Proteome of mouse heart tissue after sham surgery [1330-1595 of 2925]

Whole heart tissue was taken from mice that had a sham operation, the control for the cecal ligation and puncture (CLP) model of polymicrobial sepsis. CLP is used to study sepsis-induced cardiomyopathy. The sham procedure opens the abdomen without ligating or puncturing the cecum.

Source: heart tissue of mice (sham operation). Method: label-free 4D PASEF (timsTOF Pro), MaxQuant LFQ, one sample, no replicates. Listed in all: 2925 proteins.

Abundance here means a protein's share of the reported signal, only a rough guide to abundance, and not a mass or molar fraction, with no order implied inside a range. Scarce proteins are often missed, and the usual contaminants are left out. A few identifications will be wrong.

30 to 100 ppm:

| Gene | Accession | Name |
| --- | --- | --- |
| Abcb10 | Q9JI39 | ATP-binding cassette sub-family B member 10, mitochondrial |
| Abcc9 | P70170 | ATP-binding cassette sub-family C member 9 |
| Ablim1 | Q8K4G5 | Actin-binding LIM protein 1 |
| Acad11 | Q80XL6 | Acyl-CoA dehydrogenase family member 11 |
| Acox3 | Q9EPL9 | Peroxisomal acyl-coenzyme A oxidase 3 |
| Acsf3 | Q3URE1 | Malonate--CoA ligase ACSF3, mitochondrial |
| Acy1 | Q99JW2 | Aminoacylase-1 |
| Add3 | Q9QYB5 | Gamma-adducin |
| Akap1 | O08715 | A-kinase anchor protein 1, mitochondrial |
| Akt1 | P31750 | RAC-alpha serine/threonine-protein kinase |
| Ampd3 | O08739 | AMP deaminase 3 |
| Ank2 | Q8C8R3 | Ankyrin-2 |
| Anxa1 | P10107 | Annexin A1 |
| Aoc3 | O70423 | Amine oxidase [copper-containing] 3 |
| Ap2b1 | Q9DBG3 | AP-2 complex subunit beta |
| Apmap | Q9D7N9 | Adipocyte plasma membrane-associated protein |
| Aprt | P08030 | Adenine phosphoribosyltransferase |
| Armc1 | Q9D7A8 | Armadillo repeat-containing protein 1 |
| Arpc1b | Q9WV32 | Actin-related protein 2/3 complex subunit 1B |
| Arpc3 | Q9JM76 | Actin-related protein 2/3 complex subunit 3 |
| As3mt | Q91WU5 | Arsenite methyltransferase |
| Atp6v1a | P50516 | V-type proton ATPase catalytic subunit A |
| Atpaf2 | Q91YY4 | ATP synthase mitochondrial F1 complex assembly factor 2 |
| Bckdk | O55028 | Branched-chain alpha-ketoacid dehydrogenase kinase |
| Blmh | Q8R016 | Bleomycin hydrolase |
| Bola1 | Q9D8S9 | BolA-like protein 1 |
| Cacybp | Q9CXW3 | Calcyclin-binding protein |
| Camk2a | P11798 | Calcium/calmodulin-dependent protein kinase type II subunit alpha |
| Cand1 | Q6ZQ38 | Cullin-associated NEDD8-dissociated protein 1 |
| Capn1 | O35350 | Calpain-1 catalytic subunit |
| Caprin1 | Q60865 | Caprin-1 |
| Capza2 | P47754 | F-actin-capping protein subunit alpha-2 |
| Cbx3 | P23198 | Chromobox protein homolog 3 |
| Chchd6 | Q91VN4 | MICOS complex subunit Mic25 |
| Chpt1 | Q8C025 | Cholinephosphotransferase 1 |
| Ckap4 | Q8BMK4 | Cytoskeleton-associated protein 4 |
| Coa7 | Q921H9 | Cytochrome c oxidase assembly factor 7 |
| Copb1 | Q9JIF7 | Coatomer subunit beta |
| Copb2 | O55029 | Coatomer subunit beta' |
| Cops2 | P61202 | COP9 signalosome complex subunit 2 |
| Cops3 | O88543 | COP9 signalosome complex subunit 3 |
| Cops4 | O88544 | COP9 signalosome complex subunit 4 |
| Cops5 | O35864 | COP9 signalosome complex subunit 5 |
| Copz1 | P61924 | Coatomer subunit zeta-1 |
| Coro1a | O89053 | Coronin-1A |
| Cox15 | Q8BJ03 | Heme A synthase COX15 |
| Cox17 | P56394 | Cytochrome c oxidase copper chaperone |
| Cox4i2 | Q91W29 | Cytochrome c oxidase subunit 4 isoform 2, mitochondrial |
| Cr1l | Q64735 | Complement component receptor 1-like protein |
| Crk | Q64010 | Adapter molecule crk |
| Crkl | P47941 | Crk-like protein |
| Cse1l | Q9ERK4 | Exportin-2 |
| Ctbp1 | O88712 | C-terminal-binding protein 1 |
| Czib | Q8BHG2 | CXXC motif containing zinc binding protein |
| Dap3 | Q9ER88 | Small ribosomal subunit protein mS29 |
| Ddah2 | Q99LD8 | Putative hydrolase DDAH2 |
| Ddb1 | Q3U1J4 | DNA damage-binding protein 1 |
| Dhdh | Q9DBB8 | Trans-1,2-dihydrobenzene-1,2-diol dehydrogenase |
| Dhodh | O35435 | Dihydroorotate dehydrogenase (quinone), mitochondrial |
| Dhx15 | O35286 | ATP-dependent RNA helicase DHX15 |
| Dpp3 | Q99KK7 | Dipeptidyl peptidase 3 |
| Dsg2 | O55111 | Desmoglein-2 |
| Ecpas | Q6PDI5 | Proteasome adapter and scaffold protein ECM29 |
| Eif3d | O70194 | Eukaryotic translation initiation factor 3 subunit D |
| Eif3e | P60229 | Eukaryotic translation initiation factor 3 subunit E |
| Eif3f | Q9DCH4 | Eukaryotic translation initiation factor 3 subunit F |
| Eif3h | Q91WK2 | Eukaryotic translation initiation factor 3 subunit H |
| Eif3i | Q9QZD9 | Eukaryotic translation initiation factor 3 subunit I |
| Eif5 | P59325 | Eukaryotic translation initiation factor 5 |
| Elavl1 | P70372 | ELAV-like protein 1 |
| Eml2 | Q7TNG5 | Echinoderm microtubule-associated protein-like 2 |
| F13a1 | Q8BH61 | Coagulation factor XIII A chain |
| F2 | P19221 | Prothrombin |
| Fadd | Q61160 | FAS-associated death domain protein |
| Fgf1 | P61148 | Fibroblast growth factor 1 |
| Flnb | Q80X90 | Filamin-B |
| Flot2 | Q60634 | Flotillin-2 |
| Fmo2 | Q8K2I3 | Dimethylaniline monooxygenase [N-oxide-forming] 2 |
| Fn1 | P11276 | Fibronectin |
| Galk1 | Q9R0N0 | Galactokinase |
| Gbp2 | Q9Z0E6 | Guanylate-binding protein 2 |
| Gda | Q9R111 | Guanine deaminase |
| Get3 | O54984 | ATPase GET3 |
| Ggct | Q9D7X8 | Gamma-glutamylcyclotransferase |
| Gimap4 | Q99JY3 | GTPase IMAP family member 4 |
| Glul | P15105 | Glutamine synthetase |
| Gmfb | Q9CQI3 | Glia maturation factor beta |
| Gnpat | P98192 | Dihydroxyacetone phosphate acyltransferase |
| Gorasp2 | Q99JX3 | Golgi reassembly-stacking protein 2 |
| Gps1 | Q99LD4 | COP9 signalosome complex subunit 1 |
| Gsk3b | Q9WV60 | Glycogen synthase kinase-3 beta |
| Gspt1 | Q8R050 | Eukaryotic peptide chain release factor GTP-binding subunit ERF3A |
| Gsr | P47791 | Glutathione reductase, mitochondrial |
| Hdgf | P51859 | Hepatoma-derived growth factor |
| Hdhd2 | Q3UGR5 | Haloacid dehalogenase-like hydrolase domain-containing protein 2 |
| Hint3 | Q9CPS6 | Adenosine 5'-monophosphoramidase HINT3 |
| Hnrnpul2 | Q00PI9 | Heterogeneous nuclear ribonucleoprotein U-like protein 2 |
| Hp1bp3 | Q3TEA8 | Heterochromatin protein 1-binding protein 3 |
| Hprt1 | P00493 | Hypoxanthine-guanine phosphoribosyltransferase |
| Hscb | Q8K3A0 | Iron-sulfur cluster co-chaperone protein HscB |
| Hsd17b11 | Q9EQ06 | Estradiol 17-beta-dehydrogenase 11 |
| Hspa12b | Q9CZJ2 | Heat shock 70 kDa protein 12B |
| Hsph1 | Q61699 | Heat shock protein 105 kDa |
| Htra2 | Q9JIY5 | Serine protease HTRA2, mitochondrial |
| Hyou1 | Q9JKR6 | Hypoxia up-regulated protein 1 |
| Iars1 | Q8BU30 | Isoleucine--tRNA ligase, cytoplasmic |
| Igkc | P01837 | Immunoglobulin kappa constant |
| Ilf2 | Q9CXY6 | Interleukin enhancer-binding factor 2 |
| Ipo7 | Q9EPL8 | Importin-7 |
| Isca1 | Q9D924 | Iron-sulfur cluster assembly 1 homolog, mitochondrial |
| Isoc1 | Q91V64 | Isochorismatase domain-containing protein 1 |
| Itih1 | Q61702 | Inter-alpha-trypsin inhibitor heavy chain H1 |
| Itih2 | Q61703 | Inter-alpha-trypsin inhibitor heavy chain H2 |
| Kpna3 | O35344 | Importin subunit alpha-4 |
| Kras | P32883 | GTPase KRas |
| Lactb | Q9EP89 | Serine beta-lactamase-like protein LACTB, mitochondrial |
| Lactb2 | Q99KR3 | Endoribonuclease LACTB2 |
| Lamtor3 | O88653 | Ragulator complex protein LAMTOR3 |
| Lars1 | Q8BMJ2 | Leucine--tRNA ligase, cytoplasmic |
| Lclat1 | Q3UN02 | Lysocardiolipin acyltransferase 1 |
| Ldah | Q8BVA5 | Lipid droplet-associated hydrolase |
| Limch1 | Q3UH68 | LIM and calponin homology domains-containing protein 1 |
| Lman2 | Q9DBH5 | Vesicular integral-membrane protein VIP36 |
| Lmf2 | Q8C3X8 | Lipase maturation factor 2 |
| Lypla2 | Q9WTL7 | Acyl-protein thioesterase 2 |
| Lyrm4 | Q8K215 | LYR motif-containing protein 4 |
| Lzic | Q8K3C3 | Protein LZIC |
| M6pr | P24668 | Cation-dependent mannose-6-phosphate receptor |
| Macroh2a1 | Q9QZQ8 | Core histone macro-H2A.1 |
| Manf | Q9CXI5 | Mesencephalic astrocyte-derived neurotrophic factor |
| Map2k2 | Q63932 | Dual specificity mitogen-activated protein kinase kinase 2 |
| Map7d1 | A2AJI0 | MAP7 domain-containing protein 1 |
| Mapk1 | P63085 | Mitogen-activated protein kinase 1 |
| Mat2a | Q3THS6 | S-adenosylmethionine synthase isoform type-2 |
| Mfn2 | Q80U63 | Mitofusin-2 |
| Mipep | A6H611 | Mitochondrial intermediate peptidase |
| Mlip | Q5FW52 | Muscular LMNA-interacting protein |
| Mpp1 | P70290 | 55 kDa erythrocyte membrane protein |
| Mrpl1 | Q99N96 | Large ribosomal subunit protein uL1m |
| Mrpl16 | Q99N93 | Large ribosomal subunit protein uL16m |
| Mrpl23 | O35972 | Large ribosomal subunit protein uL23m |
| Mrpl24 | Q9CQ06 | Large ribosomal subunit protein uL24m |
| Mrpl38 | Q8K2M0 | Large ribosomal subunit protein mL38 |
| Mrpl39 | Q9JKF7 | Large ribosomal subunit protein mL39 |
| Mrpl40 | Q9Z2Q5 | Large ribosomal subunit protein mL40 |
| Mrpl49 | Q9CQ40 | Large ribosomal subunit protein mL49 |
| Mrpl50 | Q8VDT9 | Large ribosomal subunit protein mL50 |
| Mrpl52 | Q9D0Y8 | Large ribosomal subunit protein mL52 |
| Mrpl58 | Q8R035 | Large ribosomal subunit protein mL62 |
| Mrps2 | Q924T2 | Small ribosomal subunit protein uS2m |
| Mrps22 | Q9CXW2 | Small ribosomal subunit protein mS22 |
| Mrps26 | Q80ZS3 | Small ribosomal subunit protein mS26 |
| Mrps27 | Q8BK72 | Small ribosomal subunit protein mS27 |
| Mrps31 | Q61733 | Small ribosomal subunit protein mS31 |
| Mterf2 | Q8BKY8 | Transcription termination factor 2, mitochondrial |
| Mthfd1 | Q922D8 | C-1-tetrahydrofolate synthase, cytoplasmic |
| Mycbp | Q9EQS3 | c-Myc-binding protein |
| Myl6 | Q60605 | Myosin light polypeptide 6 |
| Mylk | Q6PDN3 | Myosin light chain kinase, smooth muscle |
| Nadk2 | Q8C5H8 | NAD kinase 2, mitochondrial |
| Napa | Q9DB05 | Alpha-soluble NSF attachment protein |
| Nars1 | Q8BP47 | Asparagine--tRNA ligase, cytoplasmic |
| Ndufaf5 | A2APY7 | Arginine-hydroxylase NDUFAF5, mitochondrial |
| Nexn | Q7TPW1 | Nexilin |
| Nhlrc2 | Q8BZW8 | NHL repeat-containing protein 2 |
| Nid2 | O88322 | Nidogen-2 |
| Nit1 | Q8VDK1 | Deaminated glutathione amidase |
| Nudt2 | P56380 | Bis(5'-nucleosyl)-tetraphosphatase [asymmetrical] |
| Otud4 | B2RRE7 | OTU domain-containing protein 4 |
| Pam | P97467 | Peptidyl-glycine alpha-amidating monooxygenase |
| Pam16 | Q9CQV1 | Mitochondrial import inner membrane translocase subunit TIM16 |
| Pank4 | Q80YV4 | 4'-phosphopantetheine phosphatase |
| Parva | Q9EPC1 | Alpha-parvin |
| Pcm1 | Q9R0L6 | Pericentriolar material 1 protein |
| Pdf | S4R2K0 | Peptide deformylase, mitochondrial |
| Pdia4 | P08003 | Protein disulfide-isomerase A4 |
| Pdp1 | Q3UV70 | [Pyruvate dehydrogenase [acetyl-transferring]]-phosphatase 1, mitochondrial |
| Pdpr | Q7TSQ8 | Pyruvate dehydrogenase phosphatase regulatory subunit, mitochondrial |
| Pf4 | Q9Z126 | Platelet factor 4 |
| Pin1 | Q9QUR7 | Peptidyl-prolyl cis-trans isomerase NIMA-interacting 1 |
| Pitpna | P53810 | Phosphatidylinositol transfer protein alpha isoform |
| Plaa | P27612 | Phospholipase A-2-activating protein |
| Pm20d2 | A3KG59 | Xaa-Arg dipeptidase |
| Pmm2 | Q9Z2M7 | Phosphomannomutase 2 |
| Pnpo | Q91XF0 | Pyridoxine-5'-phosphate oxidase |
| Postn | Q62009 | Periostin |
| Ppid | Q9CR16 | Peptidyl-prolyl cis-trans isomerase D |
| Ppm1a | P49443 | Protein phosphatase 1A |
| Ppp1r12b | Q8BG95 | Protein phosphatase 1 regulatory subunit 12B |
| Ppp1r7 | Q3UM45 | Protein phosphatase 1 regulatory subunit 7 |
| Ppp3ca/Ppp3cb | P63328 | Protein phosphatase 3 catalytic subunit alpha |
| Ppp5c | Q60676 | Serine/threonine-protein phosphatase 5 |
| Prelp | Q9JK53 | Prolargin |
| Prkab2 | Q6PAM0 | 5'-AMP-activated protein kinase subunit beta-2 |
| Prkag1 | O54950 | 5'-AMP-activated protein kinase subunit gamma-1 |
| Prkcsh | O08795 | Glucosidase 2 subunit beta |
| Psma4 | Q9R1P0 | Proteasome subunit alpha type-4 |
| Psmd9 | Q9CR00 | 26S proteasome non-ATPase regulatory subunit 9 |
| Ptcd3 | Q14C51 | Small ribosomal subunit protein mS39 |
| Ptgis | O35074 | Prostacyclin synthase |
| Pxmp2 | P42925 | Peroxisomal membrane protein 2 |
| Rab35 | Q6PHN9 | Ras-related protein Rab-35 |
| Rab5a | Q9CQD1 | Ras-related protein Rab-5A |
| Rbbp4 | Q60972 | Histone-binding protein RBBP4 |
| Rbm3 | O89086 | RNA-binding protein 3 |
| Rbmxl1/Rbmx | Q91VM5 | RNA binding motif protein, X-linked-like-1 |
| Rbpms | Q9WVB0 | RNA-binding protein with multiple splicing |
| Rhog | P84096 | Rho-related GTP-binding protein RhoG |
| Rps26 | P62855 | Small ribosomal subunit protein eS26 |
| Rras2 | P62071 | Ras-related protein R-Ras2 |
| S100a11 | P50543 | Protein S100-A11 |
| Sccpdh | Q8R127 | Saccharopine dehydrogenase-like oxidoreductase |
| Scrn2 | Q8VCA8 | Secernin-2 |
| Sdcbp | O08992 | Syntenin-1 |
| Sec23a | Q01405 | Protein transport protein Sec23A |
| Sec61b | Q9CQS8 | Protein transport protein Sec61 subunit beta |
| Septin11 | Q8C1B7 | Septin-11 |
| Septin2 | P42208 | Septin-2 |
| Serhl | Q9EPB5 | Serine hydrolase-like protein |
| Serping1 | P97290 | Plasma protease C1 inhibitor |
| Sf3b1 | Q99NB9 | Splicing factor 3B subunit 1 |
| Sh3bgrl | Q9JJU8 | Adapter Sh3bgrl |
| Sh3glb1 | Q9JK48 | Endophilin-B1 |
| Sh3kbp1 | Q8R550 | SH3 domain-containing kinase-binding protein 1 |
| Sirt3 | Q8R104 | NAD-dependent protein deacetylase sirtuin-3 |
| Slc25a46 | Q9CQS4 | Mitochondrial outer membrane protein SLC25A46 |
| Slc25a51 | Q5HZI9 | Mitochondrial nicotinamide adenine dinucleotide transporter SLC25A51 |
| Slc44a2 | Q8BY89 | Choline transporter-like protein 2 |
| Smtn | Q921U8 | Smoothelin |
| Snap23 | O09044 | Synaptosomal-associated protein 23 |
| Snrpd3 | P62320 | Small nuclear ribonucleoprotein Sm D3 |
| Snrpg | P62309 | Small nuclear ribonucleoprotein G |
| Spcs2 | Q9CYN2 | Signal peptidase complex subunit 2 |
| Spg7 | Q3ULF4 | Mitochondrial inner membrane m-AAA protease component paraplegin |
| Srprb | P47758 | Signal recognition particle receptor subunit beta |
| Srsf2 | Q62093 | Serine/arginine-rich splicing factor 2 |
| Ssbp1 | Q9CYR0 | Single-stranded DNA-binding protein, mitochondrial |
| Ssr4 | Q62186 | Translocon-associated protein subunit delta |
| Stat3 | P42227 | Signal transducer and activator of transcription 3 |
| Stoml2 | Q99JB2 | Stomatin-like protein 2, mitochondrial |
| Supv3l1 | Q80YD1 | ATP-dependent RNA helicase SUPV3L1, mitochondrial |
| Surf4 | Q64310 | Surfeit locus protein 4 |
| Tecrl | Q8BFZ1 | Trans-2,3-enoyl-CoA reductase-like |
| Tfam | P40630 | Transcription factor A, mitochondrial |
| Tiprl | Q8BH58 | TIP41-like protein |
| Tmed9 | Q99KF1 | Transmembrane emp24 domain-containing protein 9 |
| Tmem109 | Q3UBX0 | Voltage-gated monoatomic cation channel TMEM109 |
| Tmlhe | Q91ZE0 | Trimethyllysine dioxygenase, mitochondrial |
| Tollip | Q9QZ06 | Toll-interacting protein |
| Tom1l2 | Q5SRX1 | TOM1-like protein 2 |
| Ttc38 | A3KMP2 | Tetratricopeptide repeat protein 38 |
| Ttll12 | Q3UDE2 | Tubulin--tyrosine ligase-like protein 12 |
| Txnrd1 | Q9JMH6 | Thioredoxin reductase 1, cytoplasmic |
| Uba3 | Q8C878 | NEDD8-activating enzyme E1 catalytic subunit |
| Ubxn1 | Q922Y1 | UBX domain-containing protein 1 |
| Ucp1 | P12242 | Mitochondrial brown fat uncoupling protein 1 |
| Usp14 | Q9JMA1 | Ubiquitin carboxyl-terminal hydrolase 14 |
| Usp15 | Q8R5H1 | Ubiquitin carboxyl-terminal hydrolase 15 |
| Vars1 | Q9Z1Q9 | Valine--tRNA ligase |
| Vars2 | Q3U2A8 | Valine--tRNA ligase, mitochondrial |
| Vbp1 | P61759 | Prefoldin subunit 3 |
| Vta1 | Q9CR26 | Vacuolar protein sorting-associated protein VTA1 homolog |
| Xirp1 | O70373 | Xin actin-binding repeat-containing protein 1 |
| Xpnpep1 | Q6P1B1 | Xaa-Pro aminopeptidase 1 |
| Xpo1 | Q6P5F9 | Exportin-1 |
| Zc3h15 | Q3TIV5 | Zinc finger CCCH domain-containing protein 15 |